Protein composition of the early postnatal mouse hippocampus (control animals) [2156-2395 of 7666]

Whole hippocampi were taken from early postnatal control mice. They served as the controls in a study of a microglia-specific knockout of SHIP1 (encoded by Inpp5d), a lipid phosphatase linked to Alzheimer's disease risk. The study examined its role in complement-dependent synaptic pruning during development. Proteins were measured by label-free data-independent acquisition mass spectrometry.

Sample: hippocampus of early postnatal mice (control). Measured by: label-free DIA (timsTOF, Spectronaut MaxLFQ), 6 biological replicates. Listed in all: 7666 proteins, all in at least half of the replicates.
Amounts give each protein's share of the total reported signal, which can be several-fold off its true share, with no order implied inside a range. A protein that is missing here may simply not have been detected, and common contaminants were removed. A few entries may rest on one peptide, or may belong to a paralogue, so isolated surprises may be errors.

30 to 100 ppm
symbol,protein_name
Abracl,Costars family protein ABRACL
Acadsb,"Short/branched chain specific acyl-CoA dehydrogenase, mitochondrial"
Acss1,"Acetyl-coenzyme A synthetase 2-like, mitochondrial"
Adissp,Adipose-secreted signaling protein
Aldh1a1,Aldehyde dehydrogenase 1A1
Aldh1l2,Mitochondrial 10-formyltetrahydrofolate dehydrogenase
Ankrd24,Ankyrin repeat domain-containing protein 24
Anxa3,Annexin A3
Ap3m1,AP-3 complex subunit mu-1
Ap3s1,AP complex subunit sigma
Apba1,Amyloid-beta A4 precursor protein-binding family A member 1
Apoa1,Apolipoprotein A-I
Arfgap2,ADP-ribosylation factor GTPase-activating protein 2
Arhgap5,Rho GTPase-activating protein 5
Arhgef11,Rho guanine nucleotide exchange factor (GEF) 11
Armc8,Armadillo repeat-containing protein 8
Arvcf,Splicing regulator ARVCF
Atp6ap2,Renin receptor
Babam2,BRISC and BRCA1-A complex member 2
Bcas1,Breast carcinoma-amplified sequence 1 homolog
Bclaf1,Bcl-2-associated transcription factor 1
Bltp3b,Bridge-like lipid transfer protein family member 3B
Bri3bp,BRI3-binding protein
Brinp1,BMP/retinoic acid-inducible neural-specific protein 1
Brsk2,Serine/threonine-protein kinase BRSK2
Btbd8,BTB/POZ domain-containing protein 8
Bzw1,eIF5-mimic protein 2
C2cd2l,Phospholipid transfer protein C2CD2L
Cbs,Cystathionine beta-synthase
Ccar1,Cell division cycle and apoptosis regulator protein 1
Cdc5l,Cell division cycle 5-like protein
Cdh11,Cadherin-11
Cdkl5,Cyclin-dependent kinase-like 5
Cdv3,Protein CDV3
Cfap36,Cilia- and flagella-associated protein 36
Chd3,DNA helicase
Chordc1,Cysteine and histidine-rich domain-containing protein 1
Chp1,Calcineurin B homologous protein 1
Clic1,Chloride intracellular channel protein 1
Clybl,"Citramalyl-CoA lyase, mitochondrial"
Cntn6,Contactin-6
Cntnap5a,Contactin-associated protein like 5-1
Cpne1,Copine-1
Cpt1c,Palmitoyl thioesterase CPT1C
Crtac1,Cartilage acidic protein 1
Csmd2,CUB and Sushi multiple domains 2
Csnk1a1,Casein kinase I isoform alpha
Cstb,Cystatin-B
Cul4a,Cullin-4A
D430041D05Rik,RIKEN cDNA D430041D05 gene
Dag1,Dystroglycan 1
Dagla,Diacylglycerol lipase-alpha
Dap3,Small ribosomal subunit protein mS29
Dazap1,DAZ-associated protein 1
Dbt,"Lipoamide acyltransferase component of branched-chain alpha-keto acid dehydrogenase complex, mitochondrial"
Dcakd,Dephospho-CoA kinase domain-containing protein
Dcps,m7GpppX diphosphatase
Ddx23,RNA helicase
Dek,Protein DEK
Dgkb,Diacylglycerol kinase beta
Dgkz,Diacylglycerol kinase
Dhodh,"Dihydroorotate dehydrogenase (quinone), mitochondrial"
Diras1,GTP-binding protein Di-Ras1
Dock7,Dedicator of cytokinesis protein 7
Dus3l,tRNA-dihydrouridine(47) synthase
Efnb3,Ephrin-B3
Ehd2,EH domain-containing protein 2
Eif3m,Eukaryotic translation initiation factor 3 subunit M
Elp2,Elongator complex protein 2
Enpp6,Glycerophosphocholine cholinephosphodiesterase ENPP6
Epha5,Receptor protein-tyrosine kinase
Eps15,Epidermal growth factor receptor substrate 15
Eps8,Epidermal growth factor receptor kinase substrate 8
Eri3,ERI1 exoribonuclease 3
Evi5l,Ecotropic viral integration site 5-like
Faf2,FAS-associated factor 2
Fam98a,Protein FAM98A
Fam98b,Protein FAM98B
Flii,Protein flightless-1 homolog
Frmd4a,FERM domain-containing protein 4A
Fsd1l,FSD1-like protein
Fto,Alpha-ketoglutarate-dependent dioxygenase FTO
Gabarapl1,Gamma-aminobutyric acid receptor-associated protein-like 1
Gabrg2,Gamma-aminobutyric acid receptor subunit gamma-2
Galk1,Galactokinase
Gbf1,Golgi-specific brefeldin A-resistance guanine nucleotide exchange factor 1
Gclm,Glutamate--cysteine ligase regulatory subunit
Gmppb,Mannose-1-phosphate guanylyltransferase catalytic subunit beta
Gmpr,GMP reductase 1
Gnai3,Guanine nucleotide-binding protein G(i) subunit alpha-3
Gnb4,Guanine nucleotide-binding protein subunit beta-4
Gng7,Guanine nucleotide-binding protein G(I)/G(S)/G(O) subunit gamma-7
Gpx1,Glutathione peroxidase 1
Gpx4,Phospholipid hydroperoxide glutathione peroxidase GPX4
Grhpr,Glyoxylate reductase/hydroxypyruvate reductase
Grin2a,"Glutamate receptor ionotropic, NMDA 2A"
Gss,Glutathione synthetase
Gsta4,Glutathione S-transferase A4
Hacd3,Very-long-chain (3R)-3-hydroxyacyl-CoA dehydratase 3
Haghl,Hydroxyacylglutathione hydrolase-like protein
Hdac4,Histone deacetylase 4
Hebp1,Heme-binding protein 1
Hecw2,E3 ubiquitin-protein ligase HECW2
Hibadh,"3-hydroxyisobutyrate dehydrogenase, mitochondrial"
Igf2r,Cation-independent mannose-6-phosphate receptor
Itfg1,T-cell immunomodulatory protein
Katnal1,Katanin p60 ATPase-containing subunit A-like 1
Kcna1,Potassium voltage-gated channel subfamily A member 1
Kctd16,BTB/POZ domain-containing protein KCTD16
Kiaa1549,UPF0606 protein KIAA1549
Kif1b,Kinesin-like protein KIF1B
Kif5a,Kinesin heavy chain isoform 5A
Lamb2,Laminin subunit beta-2
Lamtor1,Ragulator complex protein LAMTOR1
Lgals1,Galectin-1
Lnpep,Leucyl-cystinyl aminopeptidase
Luc7l2,Putative RNA-binding protein Luc7-like 2
Lypla1,Acyl-protein thioesterase 1
Lysmd1,LysM and putative peptidoglycan-binding domain-containing protein 1
Lztfl1,Leucine zipper transcription factor-like protein 1
Magi1,"Membrane-associated guanylate kinase, WW and PDZ domain-containing protein 1"
Mal2,Protein MAL2
Map2k6,Dual specificity mitogen-activated protein kinase kinase 6
Map7d1,MAP7 domain-containing protein 1
Mark1,Serine/threonine-protein kinase MARK1
Mink1,Misshapen-like kinase 1
Mms19,MMS19 nucleotide excision repair protein homolog
Mrpl37,Large ribosomal subunit protein mL37
Mrps23,Small ribosomal subunit protein mS23
mt-Nd3,NADH-ubiquinone oxidoreductase chain 3
Mtmr2,"Phosphatidylinositol-3,5-bisphosphate 3-phosphatase MTMR2"
Mybbp1a,Myb-binding protein 1A
Nacad,NAC-alpha domain-containing protein 1
Nckipsd,NCK-interacting protein with SH3 domain
Ndufb1,NADH dehydrogenase [ubiquinone] 1 beta subcomplex subunit 1
Nectin1,Nectin-1
Nid2,Nidogen-2
Nif3l1,NIF3-like protein 1
Nisch,Nischarin
Nmral1,NmrA-like family domain-containing protein 1
Nrbp2,Nuclear receptor-binding protein 2
Nsmf,NMDA receptor synaptonuclear-signaling and neuronal migration factor
Nt5c3a,Cytosolic 5'-nucleotidase 3A
Nudcd3,NudC domain-containing protein 3
Nutf2,Nuclear transport factor 2
Ogfr,Opioid growth factor receptor
Osbp,Oxysterol-binding protein 1
Osbpl6,Oxysterol-binding protein
Oscp1,Protein OSCP1
Palmd,Palmdelphin
Pcdh7,Protocadherin 7
Pcp4,Calmodulin regulator protein PCP4
Pcyt1a,Choline-phosphate cytidylyltransferase A
Pcyt2,CTP:phosphoethanolamine cytidylyltransferase
Pdcd10,Programmed cell death protein 10
Pde4b,Phosphodiesterase
Pdk3,"[Pyruvate dehydrogenase (acetyl-transferring)] kinase isozyme 3, mitochondrial"
Pdp1,"[Pyruvate dehydrogenase [acetyl-transferring]]-phosphatase 1, mitochondrial"
Pfdn4,Prefoldin subunit 4
Pick1,PRKCA-binding protein
Pik3r4,Phosphoinositide 3-kinase regulatory subunit 4
Pip4k2a,Phosphatidylinositol 5-phosphate 4-kinase type-2 alpha
Plbd2,Putative phospholipase B-like 2
Plxna3,Plexin-A3
Pnp,Purine nucleoside phosphorylase
Polr2a,DNA-directed RNA polymerase II subunit RPB1
Ppm1b,Ppm1b protein
Ppp2r2d,Serine/threonine-protein phosphatase 2A 55 kDa regulatory subunit B delta isoform
Ppp2r5a,Serine/threonine-protein phosphatase 2A 56 kDa regulatory subunit alpha isoform
Ppp6c,Serine/threonine-protein phosphatase 6 catalytic subunit
Ppp6r1,Serine/threonine-protein phosphatase 6 regulatory subunit 1
Prkra,Interferon-inducible double-stranded RNA-dependent protein kinase activator A
Ptges2,Prostaglandin E synthase 2
Ptprg,Receptor-type tyrosine-protein phosphatase gamma
Pum1,Pumilio homolog 1
Pycr1,"Pyrroline-5-carboxylate reductase 1, mitochondrial"
Q91V76,Ester hydrolase C11orf54 homolog
Qrsl1,"Glutamyl-tRNA(Gln) amidotransferase subunit A, mitochondrial"
Rab12,Ras-related protein Rab-12
Rab23,Ras-related protein Rab-23
Rab31,Ras-related protein Rab-31
Rab35,Ras-related protein Rab-35
Rab3b,Ras-related protein Rab-3B
Ranbp3,Ran-binding protein 3
Ranbp6,Ran-binding protein 6
Ranbp9,Ran-binding protein 9
Rasa3,Ras GTPase-activating protein 3
Rbbp4,Histone-binding protein RBBP4
Rbfox2,RNA binding protein fox-1 homolog 2
Rcan1,Calcipressin-1
Rcc2,Protein RCC2
Ric8a,Chaperone Ric-8A
Rida,2-iminobutanoate/2-iminopropanoate deaminase
Rnf126,E3 ubiquitin-protein ligase RNF126
Rps29,Small ribosomal subunit protein uS14
Rragb,Ras-related GTP-binding protein B
S100a13,Protein S100-A13
Scarb2,Lysosome membrane protein 2
Sec14l2,SEC14-like protein 2
Selenbp1,Methanethiol oxidase
Sephs1,"Selenide, water dikinase 1"
Serpine2,Glia-derived nexin
Sf3a3,Splicing factor 3A subunit 3
Slc25a46,Mitochondrial outer membrane protein SLC25A46
Slc27a1,Long-chain fatty acid transport protein 1
Smpd3,Sphingomyelin phosphodiesterase 3
Snx16,Sorting nexin-16
Snx17,Sorting nexin-17
Spcs2,Signal peptidase complex subunit 2
Srp54,Signal recognition particle subunit SRP54
Srrt,Serrate RNA effector molecule homolog
Ssr1,Signal sequence receptor subunit alpha
Strip1,Striatin-interacting protein 1
Supv3l1,"ATP-dependent RNA helicase SUPV3L1, mitochondrial"
Syt3,Synaptotagmin-3
Taok2,Serine/threonine-protein kinase TAO2
Tbck,TBC domain-containing protein kinase-like protein
Tcea1,Transcription elongation factor A protein 1
Tceal3,Transcription elongation factor A protein-like 3
Tdrkh,Tudor and KH domain-containing protein
Thoc2,THO complex subunit 2
Timm10,Mitochondrial import inner membrane translocase subunit Tim10
Tkfc,Triokinase/FMN cyclase
Tmem126a,Transmembrane protein 126A
Trim32,E3 ubiquitin-protein ligase TRIM32
Trnt1,"CCA tRNA nucleotidyltransferase 1, mitochondrial"
Tsnax,Translin-associated protein X
Twf2,Twinfilin-2
Ube2z,Ubiquitin-conjugating enzyme E2 Z
Ufc1,Ubiquitin-fold modifier-conjugating enzyme 1
Uqcrq,Cytochrome b-c1 complex subunit 8
Usp11,Ubiquitin carboxyl-terminal hydrolase 11
Vps28,Vacuolar protein sorting-associated protein 28 homolog
Vps33b,Vacuolar protein sorting-associated protein 33B
Vps35l,VPS35 endosomal protein-sorting factor-like
Wdr11,WD repeat-containing protein 11
Wdr26,WD repeat-containing protein 26
Wdr54,WD repeat-containing protein 54
Zc3h7b,Zinc finger CCCH type-containing 7B
Znf326,DBIRD complex subunit ZNF326